# Gria2 (Glutamate receptor 2), Mus musculus [P23819]

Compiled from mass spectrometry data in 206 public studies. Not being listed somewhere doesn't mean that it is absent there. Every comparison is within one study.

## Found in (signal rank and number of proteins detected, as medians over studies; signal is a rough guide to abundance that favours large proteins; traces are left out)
prefrontal cortex — no. 220 of 5600 (4 studies, 180 to 240)
medial prefrontal cortex — no. 200 of 2400 (1 study)
hippocampal graft (Homo sapiens with Mus musculus) — no. 440 of 7600 (1 study)
hippocampus — no. 320 of 4100 (43 studies, middle half 240 to 430)
hippocampal slice culture — no. 220 of 1800 (1 study)
cultured hippocampal neurons — no. 370 of 4400 (1 study)
cerebral cortex — no. 490 of 4500 (15 studies, middle half 250 to 760)
brain — no. 550 of 4700 (42 studies, middle half 310 to 820)
frontal cortex — no. 560 of 4200 (3 studies, 480 to 940)
striatum — no. 610 of 4900 (10 studies, middle half 540 to 900)
corpus callosum — no. 640 of 5100 (2 studies, 370 to 910)
MIN6 cells — no. 850 of 8300 (1 study)
thalamus — no. 700 of 5200 (2 studies, 520 to 880)
mixed forebrain culture — no. 570 of 3300 (1 study)
cortex — no. 610 of 3400 (4 studies, 230 to 980)
forebrain excitatory neurons — no. 730 of 4700 (1 study)
hippocampal CA pyramidal cell layer — no. 660 of 3800 (1 study)
cortico-hippocampal neurons — no. 670 of 3800 (1 study)
primary neurons — no. 1100 of 9200 (1 study)
hippocampal neurons — no. 970 of 7300 (2 studies, 940 to 1000)
motor cortex — no. 520 of 2100 (1 study)
dentate gyrus — no. 800 of 3800 (2 studies, 700 to 900)
cortical neurons — no. 1100 of 5200 (8 studies, middle half 960 to 1500)
brainstem — no. 1100 of 5000 (2 studies, 750 to 1400)
caudate putamen — no. 590 of 1500 (1 study)
olfactory bulb — no. 1100 of 4800 (2 studies, 780 to 1400)
dentate gyrus granule cell layer — no. 1000 of 3700 (1 study)
cerebellum — no. 1200 of 4500 (10 studies, middle half 900 to 1300)
ventral tegmental area — no. 1000 of 3200 (1 study)
nucleus accumbens — no. 770 of 1700 (4 studies, 600 to 1700)
hypothalamus — no. 1300 of 5000 (8 studies, middle half 890 to 1800)
forebrain — no. 1600 of 7600 (1 study)
Purkinje cells — no. 1000 of 2600 (1 study)
cortical neurons (Mus musculus with West Nile virus) — no. 1400 of 4800 (1 study)
cerebrospinal fluid — no. 900 of 1900 (1 study)
medial forebrain bundle — no. 840 of 1500 (1 study)
muscle — no. 1300 of 3500 (1 study)
cortical cultures — no. 1500 of 4200 (1 study)
spinal cord — no. 1300 of 3300 (3 studies, 980 to 1800)
ventral mesencephalon — no. 940 of 1500 (1 study)
cortical cultures (Mus musculus with Human alphaherpesvirus 1) — no. 1600 of 4100 (1 study)
retina — no. 2000 of 5900 (6 studies, 1100 to 3000)
neural retina — no. 2000 of 6200 (2 studies, 1700 to 2400)
circle of Willis — no. 2200 of 4000 (1 study)
astrocytes — no. 3300 of 6200 (1 study)
midbrain — no. 3300 of 5100 (1 study)
spinal cord stem cell cultures — no. 3300 of 4900 (1 study)

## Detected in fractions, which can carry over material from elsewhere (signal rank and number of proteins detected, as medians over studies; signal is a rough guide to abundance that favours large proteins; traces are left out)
forebrain, integral membranes — no. 53 of 1900 (1 study)
hippocampus, FACS-sorted mossy fiber synaptosomes — no. 60 of 2400 (1 study)
brain, synaptic vesicles — no. 85 of 3100 (1 study)
cerebral cortex, synaptic membranes — no. 57 of 1100 (1 study)
brain, membranes — no. 130 of 3900 (3 studies, 67 to 480)
hippocampus, autophagic vesicles — no. 94 of 1800 (1 study)
cerebral cortex, synaptoneurosomes — no. 160 of 5500 (2 studies, 69 to 260)
prefrontal cortex, synaptic membranes — no. 160 of 3100 (1 study)
striatum synaptosomes, synaptosomes — no. 150 of 2500 (1 study)
brain, synaptoneurosomes — no. 200 of 4300 (1 study)
hippocampus, synaptosomes — no. 200 of 3900 (6 studies, 72 to 590)
cerebral cortex, synaptic fraction — no. 140 of 1700 (1 study)
hippocampus, synaptic membranes — no. 200 of 2900 (1 study)
brain, extracellular vesicles — no. 160 of 1700 (4 studies, 95 to 390)
striatum, synaptic membranes — no. 210 of 2700 (2 studies, 180 to 240)
cerebral cortex, synaptosomes — no. 340 of 6400 (2 studies, 110 to 560)
brain, synaptosomes — no. 180 of 1800 (1 study)
hippocampus, P2 membrane fraction — no. 280 of 2900 (1 study)
spinal cord, insoluble fraction — no. 350 of 3800 (1 study)
synaptosomes — no. 280 of 2300 (2 studies)
striatum, synaptosomes — no. 540 of 7800 (1 study)
brain, mitochondria — no. 430 of 2400 (3 studies, 420 to 520)
cerebellum, synaptic membranes — no. 690 of 3000 (1 study)
cortical neurons, membranes — no. 570 of 1900 (1 study)
cerebral cortex, cytosol — no. 1200 of 8200 (1 study)
hippocampus, cytosol — no. 1200 of 7800 (1 study)
inferior colliculus, synaptosome-enriched P2 fraction — no. 1000 of 4700 (1 study)

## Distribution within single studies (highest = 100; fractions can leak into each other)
brain 100, liver 14, kidney 8
hippocampus 100, cerebral cortex 67, cerebellum 31
brain 100, liver 16, kidney 14
dorsal spinal cord 100, dorsal root ganglion 13, sciatic nerve 11, paw skin 6
hippocampus 100, frontal cortex 83, septum 59, olfactory bulb 42, down to tectum 26

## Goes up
brain of C57BL/6J mice | 4 weeks vs 1 week of age | 1.7-fold (n=9)
cerebrospinal fluid of 3-month-old C57BL/6J mice | pexidartinib (PLX3397) microglia depletion vs untreated control | 2.1-fold (n=9)
neocortex lysate of CD-1 mice | E15.5 vs E14 | 12-fold (n=3)
neocortex lysate of CD-1 mice | P0 vs E17 | 1.8-fold (n=3)
polysome fraction from neocortex of CD-1 mice | E17 vs E15.5 | 1.7-fold (n=3)

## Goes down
laser-microdissected brain tissue regions of mice | amyloid plaques of APPPS1-21 mice vs regions of non-transgenic littermates | 1.6-fold (n=6)
cerebellum of adult mice | insulin glargine vs vehicle, in Atm knockout | 2.3-fold (n=3)

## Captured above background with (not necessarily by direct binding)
streptavidin pull-downs of biotinylated proteins from isolated cortical blood vessels of adult mice with astrocyte-specific AAV expression | astrocyte TurboID endfoot pull-down vs tdTomato control pull-down, both PBS-injected | 3-fold (n=3)
streptavidin pull-downs of biotinylated proteins from isolated cortical blood vessels of adult mice with astrocyte-specific AAV expression | astrocyte TurboID endfoot pull-down vs tdTomato control pull-down, both LPS-injected | 5.3-fold (n=3)
cerebellum homogenates of 5-week-old mice | photosensitizer compound 2 vs control compound | 19-fold (n=3)
biotin-labeled proteins enriched from mouse cerebellum after in vivo photo-proximity labeling with GRID2 nanobody Nb381-DBF and labeling reagent 1 | light irradiation (100 mA) vs no light | 2.5-fold (n=2)
biotin-labeled proteins enriched from mouse cerebellum after in vivo photo-proximity labeling with GRID2 nanobody Nb381-DBF and labeling reagent 2 | light irradiation (100 mA) vs no light | 5.3-fold (n=2)
biotin-labeled proteins enriched from mouse cerebellum after in vivo photo-proximity labeling with GRID2 nanobody Nb381-DBF and labeling reagent 2 | light irradiation (50 mA) vs 0 mA | 3.4-fold (n=2)
biotin-labeled proteins enriched from mouse cerebellum after in vivo photo-proximity labeling with GRID2 nanobody Nb381-DBF and labeling reagent 3 (Hyd-PEG4-dBt) | light irradiation (100 mA) vs no light | 5-fold (n=2); this study has 2 more such comparisons
streptavidin pull-downs of biotinylated proteins from mouse cortical neurons | PSD95 turboID vs cytosolic turboID | 2.8-fold (n=2)
streptavidin pull-downs of biotinylated proteins from mouse cortical neurons | PSD95 turboID vs no turboID | 2.4-fold (n=2)
BioID streptavidin pull-downs from cultured mouse cortical neurons | PSD95 BioID pull-down vs luciferase BioID control | 2.9-fold (n=3)
BioID streptavidin pull-downs from cultured mouse cortical neurons | GRIA2 BioID pull-down vs luciferase BioID control | 5.8-fold (n=3)
biotinylated proteins captured from hippocampal CA1 pyramidal neurons of mice | PSD95 intrabody-TurboID vs control TurboID, wild-type mice, 1 month | 4.4-fold (n=4)
biotinylated proteins captured from hippocampal CA1 pyramidal neurons of mice | PSD95 intrabody-TurboID vs control TurboID, AppNL-G-F mice, 1 month | 4.1-fold (n=4)
biotinylated proteins captured from hippocampal CA1 pyramidal neurons of mice | PSD95 intrabody-TurboID vs control TurboID, wild-type mice, 6 months | 3.9-fold (n=4)
biotinylated proteins captured from hippocampal CA1 pyramidal neurons of mice | PSD95 intrabody-TurboID vs control TurboID, AppNL-G-F mice, 6 months | 3.4-fold (n=4); this study has 3 more such comparisons
anti-FLAG pull-downs from hippocampus of P150 mice | PSD95-FLAG pull-down vs no-FLAG control | quantified only in P150 hippocampus WT (n=3)
streptavidin pull-downs from somatosensory cortex of Tlx3-Cre mice (layer 5 IT neurons) | PSD-targeted TurboID vs no TurboID | 3.8-fold (n=2)
streptavidin pull-downs from somatosensory cortex of Tlx3-Cre mice (layer 5 IT neurons) | PSD-targeted TurboID vs cytoplasmic TurboID | 3.5-fold (n=3)
streptavidin pull-downs from somatosensory cortex of Sim1-Cre mice (layer 5 PT neurons) | PSD-targeted TurboID vs no TurboID | 3.5-fold (n=2)
streptavidin pull-downs from somatosensory cortex of Sim1-Cre mice (layer 5 PT neurons) | PSD-targeted TurboID vs cytoplasmic TurboID | 2.9-fold (n=3)
streptavidin pull-downs from ventral midbrain of adult mice with APEX2 expressed in dopaminergic neurons | APEX2 labeling vs APEX2-negative control | 6.9-fold (n=4)

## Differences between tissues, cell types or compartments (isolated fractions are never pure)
Mus musculus | brain capillary fraction vs whole brain lysate | 5.7-fold lower (n=4)
Mus musculus | isolated brain endothelial cells vs full brain tissue | 540-fold lower (n=4)
Mus musculus synaptic membranes | cerebellum vs hippocampus, males | 3-fold lower (n=4)
Mus musculus | cerebellum vs frontal cortex | 2.5-fold lower (n=8)
Mus musculus | dorsal spinal cord vs dorsal root ganglia | 7.6-fold higher (n=6)
Mus musculus | kidney vs brain | 13-fold lower (n=2)
Mus musculus | kidney vs brain | 7.3-fold lower (n=2)
Mus musculus | liver vs brain | 7.1-fold lower (n=2)
Mus musculus | liver vs brain | 6.4-fold lower (n=2)

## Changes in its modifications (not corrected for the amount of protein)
T868 phosphorylation (P23819): cultured hippocampal neurons from mouse embryos (DIV21) | high KCl (56 mM, 5 min) vs low KCl (5.6 mM, 5 min) | 1.6-fold lower (n=4)
Y876 phosphorylation (P23819): cultured hippocampal neurons from mouse embryos (DIV21) | high KCl (56 mM, 5 min) vs low KCl (5.6 mM, 5 min) | 1.9-fold lower (n=4)